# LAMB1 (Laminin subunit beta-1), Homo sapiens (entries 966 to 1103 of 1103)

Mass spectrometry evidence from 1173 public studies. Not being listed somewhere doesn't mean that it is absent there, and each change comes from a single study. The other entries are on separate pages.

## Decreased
- human DLD-1 colorectal cancer cells | WEHI-092 (10 µM, 6 h) vs DMSO | 1.6x (n=5)
- human DLD-1 colorectal adenocarcinoma cells | WEHI-092 (6 h) vs DMSO | 1.6x (n=5)
- microdissected parenchymal regions of pancreas from pancreatic ductal adenocarcinoma patients | neoplastic parenchyma vs histologically healthy acinar parenchyma | 3.9x (n=9)
- human HCT116 cells with auxin-inducible degron-tagged UPF1 | auxin-induced UPF1 depletion (18 h) vs DMSO | 1.5x (n=5)
- human HCT116 cells with auxin-inducible degron-tagged UPF1 | auxin-induced UPF1 depletion (24 h) vs DMSO | 2.4x (n=4)
- human HEK293 cells | BI03058451 (1 µM, 24 h) vs DMSO | 1.5x (n=3)
- human HEK293 cells | cycloheximide (100 µg/ml, 24 h) vs DMSO | 1.4x (n=3)
- human HEK293 cells | CC-885 (1 µM, 24 h) vs DMSO | 1.5x (n=3)
- human HEK293 wild-type cells | hypoxia (1% O2, 1 week) vs normoxia (21% O2) | 1.8x (n=3)
- human HEK cells with inducible His-tagged SPG7 | doxycycline-induced SPG7 E409Q vs uninduced (DMSO) | 1.9x (n=5)
- human HEK293T cells | cysteine-free medium vs complete medium (24 h) | 1.7x (n=4)
- human HEK293T cells | 10-fold excess cysteine vs complete medium (24 h) | 1.5x (n=4)
- human HEK293T cells | MLN4924 vs DMSO in cysteine-free medium | 2.4x (n=4)
- human HEK293T cells | cysteine-free vs cysteine-containing medium, LRRC58 siRNA | 2x (n=3)
- hepatic progenitor cells (day 9 of differentiation) derived from human embryonic stem cells | HNF4A DNA-binding domain deletion vs wild type, at day 9 | 2.7x (n=4)
- human HT-1080 cells | NCGC-6782 (1 µM, 24 h) vs DMSO | 1.6x (n=4)
- secretome (conditioned medium) of human Huh-7 cells | 5 uM alpha-amanitin (24 h) vs DMSO control | 2.4x (n=2)
- human Huh7 cells | 10 µM DUBTAC A1 (48 h) vs DMSO | 1.6x (n=3)
- human HUVEC-CS endothelial cells cultured in SILAC medium | hypoxia (24 h) vs normoxia, both vehicle control | 4.7x (n=3)
- human hiPSC-derived Ngn2-induced neurons vs human hiPSCs | Ngn2-induced neurons (18 days) vs hiPSCs | 2.1x (n=2)
- human iPSC-derived NGN2-induced glial-free excitatory neurons (igNeurons) differentiated from iPSCs | 9 days of differentiation vs undifferentiated iPSCs | 5.2x (n=3)
- human iPSC-derived NGN2-induced glial-free excitatory neurons (igNeurons) differentiated from iPSCs | day 40 neurons vs undifferentiated iPSCs | 8.2x (n=3)
- human iPSC-derived cells carrying doxycycline-inducible NGN2, cultured feeder-free | day 7 of neuronal induction vs undifferentiated iPSCs | 2.6x (n=3)
- human iPSC-derived cells carrying doxycycline-inducible NGN2, cultured feeder-free | day 14 of neuronal induction vs undifferentiated iPSCs | 2.4x (n=3)
- human KOLF2.1J iPSCs differentiated into neurons in culture | day 7 of neuronal differentiation vs undifferentiated iPSCs | 4.1x (n=5)
- human KOLF2.1J iPSCs differentiated into neurons in culture | day 10 of neuronal differentiation vs undifferentiated iPSCs | 8x (n=5)
- human KOLF2.1J iPSCs differentiated into neurons in culture | day 14 of neuronal differentiation vs undifferentiated iPSCs | 10x (n=5)
- human KOLF2.1J iPSCs differentiated into neurons in culture | day 21 of neuronal differentiation vs undifferentiated iPSCs | 16x (n=5)
- human KOLF2.1J iPSCs differentiated into neurons in culture | day 28 of neuronal differentiation vs undifferentiated iPSCs | 37x (n=5)
- human JMSU1 bladder cancer cells | erdafitinib-resistant vs parental | 1.6x (n=3)
- immortalized human KM155C25 skeletal muscle satellite cells | differentiation day 1 (24 h) vs proliferating myoblasts (day -1) | 1.8x (n=3)
- immortalized human KM155C25 skeletal muscle satellite cells | differentiation day 2 (48 h) vs proliferating myoblasts (day -1) | 1.7x (n=3)
- immortalized human KM155C25 skeletal muscle satellite cells | differentiation day 3 (72 h) vs proliferating myoblasts (day -1) | 1.6x (n=3)
- immortalized human KM155C25 skeletal muscle satellite cells | differentiation day 4 (96 h) vs proliferating myoblasts (day -1) | 1.7x (n=3)
- left ventricular myocardium of human hearts | HFrEF without right ventricular dysfunction vs non-failing donor hearts | 3.9x (n=10)
- left ventricular myocardium of human hearts | HFrEF with right ventricular dysfunction vs non-failing donor hearts | 3.7x (n=10)
- fresh-frozen tumour tissue from patients with liver or bile duct cancers | hepatocellular carcinoma vs intrahepatic cholangiocarcinoma on normal liver | 4.5x (n=6)
- human LNCaP prostate cancer cells vs human RWPE-1 benign prostate epithelial cells | LNCaP prostate cancer cells vs benign RWPE-1 cells, both in MEM | quantified only in RWPE-1 MEM (n=3)
- surgically resected lung tissue from lung adenocarcinoma patients | lung adenocarcinoma vs matched adjacent normal lung | 1.6x (n=22)
- human MCF7 breast cancer cells | long-term estrogen-deprived (LTED) vs parental, both serum-starved and unstimulated | 2.3x (n=3)
- human MCF7 breast cancer cells | long-term estrogen-deprived (LTED) cells in their own estrogen-free medium vs parental cells in normal medium | 2.6x (n=3)
- human MCF7 breast cancer cells | long-term estrogen deprivation vs parental regular medium | 2.8x (n=3)
- serum-free culture medium of human MDA-MB-231 breast cancer cells | palbociclib (7 days) vs DMSO | 2.2x (n=3)
- human MDA-MB-231 breast cancer cells | Melbourne Medium vs conventional DMEM, both in 2D culture | 1.5x (n=4)
- human MDA-MB-231 triple-negative breast cancer cells | TR-57 (150 nM, 48 h) vs DMSO vehicle | 1.5x (n=11)
- human MDA-MB-231 breast cancer cells vs human MCF-10A breast epithelial cells | MDA-MB-231 triple-negative breast cancer cells vs non-tumorigenic MCF-10A cells | 1.8x (n=9)
- human MDA-MB-435 cells | CPYPP (10 µM, 24 h) vs untreated | 1.5x (n=2)
- human MO3.13 oligodendroglial cell line | PMA (96 h) vs untreated | 1.6x (n=3)
- extracellular vesicles secreted by human MOLM-14 acute myeloid leukemia cells | 100 nM crenolanib vs DMSO control | 1.6x (n=3)
- extracellular vesicles secreted by human MOLM-14 acute myeloid leukemia cells | 10 nM crenolanib plus 50 nM HPI-1 vs DMSO control | 1.4x (n=3)
- chromatin-enriched fraction of human H9 naive pluripotent stem cells | DNMT3L knockout vs wild type | 2.5x (n=3)
- human OE33 oesophageal adenocarcinoma cells | radioresistant OE33R vs parental radiosensitive OE33P | 1.7x (n=4)
- human high-grade serous ovarian cancer cells | MEK inhibitor (72 h) vs DMSO | 1.9x (n=3)
- conditioned medium of human pancreatic stellate cells | SHP099 vs DMSO | 1.7x (n=3)
- human RD embryonal rhabdomyosarcoma cells | STAU1 knockdown vs control | 1.9x (n=3)
- right ventricular myocardium of human hearts | HFrEF without right ventricular dysfunction vs non-failing donor hearts | 2.8x (n=10)
- right ventricular myocardium of human hearts | HFrEF with right ventricular dysfunction vs non-failing donor hearts | 2.6x (n=10)
- in vitro differentiated human SGBS adipocytes | 10 µM TBBPA vs DMSO (8 days) | 1.7x (n=4)
- human SNU475 hepatocarcinoma cells | PRDX6 knockout vs wild type | quantified only in wild type (n=4)
- culture supernatant of human THP-1 cells | TNF plus cycloheximide (24 h) vs before treatment | 2.4x (n=4)
- human U-2 OS osteosarcoma cells | CPSF6 knockdown vs non-silencing control, both at 32 °C | 1.9x (n=4)
- human U-2 OS osteosarcoma cells | 32 °C vs 37 °C in non-silencing control cells | 4.3x (n=4)
- human U-2 OS osteosarcoma cells | 32 °C vs 37 °C in CPSF6 knockdown cells | 7.7x (n=4)
- chromatin fraction of human U2OS ARH3 knockout cells | olaparib vs DMSO, both ARH3 knockout with 90 min H2O2 | 2.8x (n=4)
- tissue-engineered human veins | reconditioning with whole blood vs decellularized | 1.4x (n=15)
- human WaGa Merkel cell carcinoma cells | TA shRNA knockdown vs wild type (10 days) | 2.6x (n=3)

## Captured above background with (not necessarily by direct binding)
- newly synthesized proteins enriched by click chemistry from culture medium of human A375 melanoma cells | AHA-labeled newly synthesized protein enrichment vs methionine-only negative control, both untreated | 27x (n=4)
- anti-HA pull-downs from human A549 cells constitutively expressing HA-tagged proteins | HA-calnexin pull-down vs HA tag alone, mock-infected | 260x (n=4)
- anti-HA pull-downs of ER-enriched post-mitochondrial fractions from human A549 cells | calnexin-HA pull-down vs untagged-cell pull-down, mock-infected | 19x (n=6)
- anti-p62 immunoprecipitates from human A549 cells vs IgG control immunoprecipitates from human A549 cells | p62 pull-down vs IgG control, untreated cells | 11x (n=4)
- anti-HA Lyso-IP from human ARPE19 cells | TMEM192-HA Lyso-IP of wild type cells vs cells without HA tag | quantified only in wild type (n=4)
- StcE E447D mucin pull-downs from human Capan-2 pancreatic cancer cell lysate vs human Capan-2 pancreatic cancer cell lysate | StcE E447D pull-down vs unenriched lysate | 56x (n=3)
- human cerebrospinal fluid peptides in the flow-through of mixed-mode anion exchange glycopeptide enrichment | nanoparticle set A enrichment vs no nanoparticles | 16x (n=2)
- streptavidin pull-downs from human cells expressing miniTurbo-OPTN-GFP | biotin labeling vs no biotin, both after bafilomycin A1 pretreatment | 5.5x (n=4)
- lysosome immunoprecipitates (LysoIP, HA-tagged) from patient-derived glioblastoma stem-like cells vs FLAG-tag control immunoprecipitates from patient-derived glioblastoma stem-like cells | HA lysosome IP vs FLAG control IP, both mepazine-treated | 2.6x (n=4)
- biotin-labeled proteins captured on StrepTactin from PIGS-HRD1-CD55 triple-knockout human HEK293 cells stably expressing TurboID fused to a GPI-attachment signal peptide | TurboID-CD55 signal peptide labeling vs TurboID-CD59 signal peptide labeling | 2x (n=2, technical repeats)
- culture medium of human 293T cells | biotinylated glycoproteins vs non-biotinylated background, parental cells | 240x (n=4)
- culture medium of human 293T cells | biotinylated glycoproteins vs non-biotinylated background, TECPR2 mutant cells | 190x (n=4)
- cell surface of human 293T cells | biotinylated glycoproteins vs non-biotinylated background, parental cells | 88x (n=4)
- cell surface of human 293T cells | biotinylated glycoproteins vs non-biotinylated background, TECPR2 mutant cells | 130x (n=4)
- acyl-biotin exchange pull-downs from human HEK293T cells | with hydroxylamine vs without hydroxylamine | 3.6x (n=2)
- anti-myc pull-downs from human HEK293T cells | EMC1-myc (Bpa variants) pull-down vs empty vector control | 3.2x (n=4)
- human HEK293T cells expressing EMC3-mScarlet epitope-tag constructs | ER-tag anti-HA IP vs control-tag IP | 210x (n=3)
- StcE E447D mucin pull-downs from human OVCAR-3 ovarian cancer cell lysate vs human OVCAR-3 ovarian cancer cell lysate | StcE E447D pull-down vs unenriched lysate | 260x (n=3)
- streptavidin pull-downs from human RCC4 clear cell renal carcinoma cells expressing TurboID fusions | HILPDA-TurboID pull-down vs NES-TurboID pull-down | quantified only in HILPDA bait (n=2)
- StcE E447D mucin pull-downs from human SK-BR-3 breast cancer cell lysate vs human SK-BR-3 breast cancer cell lysate | StcE E447D pull-down vs unenriched lysate | 56x (n=3)

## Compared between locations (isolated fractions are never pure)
- Homo sapiens | embryonal carcinoma cells vs foreskin fibroblasts | 1.9x lower (n=3)
- Homo sapiens A549 cells | late vs early endosomes, infected without amphotericin B | 1.7x lower (n=3)
- Homo sapiens extracellular vesicles | adipocyte-fraction EVs vs stromal vascular fraction EVs | 3.5x higher (n=11)
- Homo sapiens | primary adipocytes vs stromal vascular fraction | 5.3x higher (n=7)
- Homo sapiens ascites | EV-rich SEC fraction vs bulk protein SEC fraction | 13x higher (n=12)
- Homo sapiens | blood outgrowth endothelial cells vs umbilical vein endothelial cells, both untreated | 1.8x higher (n=3)
- Homo sapiens culture medium | CAF secretome vs colorectal cancer cell secretome | 2.5x higher (n=9)
- Homo sapiens | cancer-associated fibroblasts vs cancer cell lines | 5x higher (n=3)
- Homo sapiens cardiac progenitor cells extracellular vesicles | P1 subpopulation vs unfractionated bulk sEVs | 68x lower (n=4)
- Homo sapiens cardiac progenitor cells extracellular vesicles | P2 subpopulation vs unfractionated bulk sEVs | 2.3x higher (n=4)
- small extracellular vesicles from human cardiac progenitor cell cultures, SEC-separated | P1 vs P2 subpopulation | 150x lower (n=4)
- small extracellular vesicles from human cardiac progenitor cell cultures, SEC-separated | P3 vs P2 subpopulation | 2.2x lower (n=4)
- cortical brain tissue of healthy adult humans | isolated cerebral vessels vs bulk cortical tissue | 8.1x higher (n=4)
- Homo sapiens cerebrospinal fluid | extracellular vesicles vs input CSF | 5.1x higher (n=2, technical repeats)
- Homo sapiens extracellular vesicles | cerebrospinal fluid vs blood plasma, medulloblastoma patients | 1.4x lower (n=3)
- conditioned medium of human DiFi colorectal cancer cells | exomeres vs extracellular vesicle pellet, 2D culture | 4x higher (n=3)
- conditioned medium of human DiFi colorectal cancer cells | exomeres vs extracellular vesicle pellet, 3D culture | 10x higher (n=3)
- conditioned medium of human DiFi colorectal cancer cells | supermeres vs extracellular vesicle pellet, 3D culture | 4.4x higher (n=3)
- conditioned medium of human DiFi colorectal cancer cells grown in a 3D hollow-fiber bioreactor | heavy EVs vs small EVs | 76x higher (n=4)
- conditioned medium of human DiFi colorectal cancer cells grown in a 3D hollow-fiber bioreactor | non-vesicular fraction vs small EVs | 26x higher (n=4)
- Homo sapiens | embryonic stem cells vs foreskin fibroblasts | 6.4x lower (n=3)
- laser-capture microdissected formalin-fixed lung tissue from humans | fibroblastic foci vs IPF alveoli | 9.9x higher (n=12)
- Homo sapiens | fibroblasts vs iPSCs | 3.3x higher (n=3)
- Homo sapiens | foreskin fibroblasts vs H9 embryonic stem cells | 1.7x higher (n=3)
- Homo sapiens | foreskin fibroblasts vs HS980 embryonic stem cells | 1.5x higher (n=3)
- Homo sapiens foreskin fibroblasts | nuclear vs cytoplasmic fraction, mock-infected | 1.7x lower (n=3)
- Homo sapiens | tumor cell regions vs cancer-associated fibroblast regions | quantified only in CAFs (n=3)
- Homo sapiens hCMEC/D3 cells | plasma membrane vs crude membrane in hCMEC/D3 cells | 1.6x lower (n=3)
- Homo sapiens | immortalized HCMEC/D3 cells vs primary HBMVEC | 1.9x lower (n=3)
- Homo sapiens | HCT116 vs HCT15 cells, both with BSA vehicle | 3.5x lower (n=6)
- human HEK293T cells expressing cleavable epitope-tagged REEP5 | microsomes vs cell lysate | 2.2x higher (n=3)
- human HEK293T cells expressing cleavable epitope-tagged SEC61b | microsomes vs cell lysate | 1.9x higher (n=3)
- Homo sapiens | hepatic stellate cells vs hepatocytes | 83x higher (n=3)
- Homo sapiens | HT-29 cells vs iPSCs | 2.2x higher (n=3)
- Homo sapiens | HUVECs vs iPSCs | 2.2x higher (n=3)
- Homo sapiens | hiPS cells vs HEK293 cells, both carrying inducible KRAB-dCas9 | 2.6x higher (n=3)
- Homo sapiens | KURAMOCHI vs OVSAHO cells | 3.1x higher (n=6)
- Homo sapiens | KURAMOCHI vs NIHOVCAR3 cells | 2.5x higher (n=6)
- Homo sapiens | KURAMOCHI vs CAOV3 cells | 2.5x higher (n=6)
- Homo sapiens | liver sinusoidal endothelial cells vs hepatocytes | 59x higher (n=3)
- extracellular vesicles from human MDA-MB-231 breast cancer cells | MoVes vs small EVs | 1.5x lower (n=3)
- serum-free conditioned medium of human MRC5 lung fibroblasts | extracellular vesicle fraction vs soluble factor fraction | 12x higher (n=5)
- human neural stem cells | nucleus vs whole cell input | 2.5x higher (n=4)
- human neural stem cells | nucleus vs cytosol | 3x higher (n=4)
- Homo sapiens | stroma vs tumor epithelium | 3.7x higher (n=15)
- Homo sapiens | SCC-25 cells vs HSC-6 cells | 6x higher (n=3)
- Homo sapiens | skull vs pelvis | 1.8x higher (n=15)
- Homo sapiens trophectoderm stem cells | extruded nanovesicles vs whole cell lysate | 2.3x lower (n=5)
- Homo sapiens | visceral vs subcutaneous adipose tissue | 2x higher (n=32)
- Homo sapiens | whole adipose tissue vs stromal vascular fraction | 14x higher (n=7)

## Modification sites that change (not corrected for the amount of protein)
- S1666 phosphorylation (P07942): human OE19 oesophageal adenocarcinoma cells | lapatinib (24 h) vs DMSO | 14x lower (n=3)
- S1666 phosphorylation (P07942): human RPE-1 retinal pigment epithelial cells | DYRK1A(WT)-SFB overexpression vs parental | 1.6x higher (n=4)